**accD (Acetyl-coenzyme A carboxylase carboxyl transferase subunit beta) in Bordetella pertussis [Q7VTE9]**

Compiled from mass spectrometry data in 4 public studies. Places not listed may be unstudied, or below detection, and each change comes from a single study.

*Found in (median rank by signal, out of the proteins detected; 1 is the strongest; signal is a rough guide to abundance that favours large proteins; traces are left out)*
  cultured cells | rank 590 of 1500 (4 studies, 540 to 940)

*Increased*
  Bordetella pertussis Tohama I cultured in Steiner-Scholte medium | hfq deletion vs wild type, both in iron-replete medium | 2.6× (n=4)

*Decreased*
  Bordetella pertussis Tohama I cultured in Steiner-Scholte medium | hfq deletion vs wild type, both in iron-depleted medium | 1.5× (n=4)
  Bordetella pertussis Tohama I cultured in Steiner-Scholte medium | iron-depleted vs iron-replete medium, hfq mutant | 4.8× (n=4)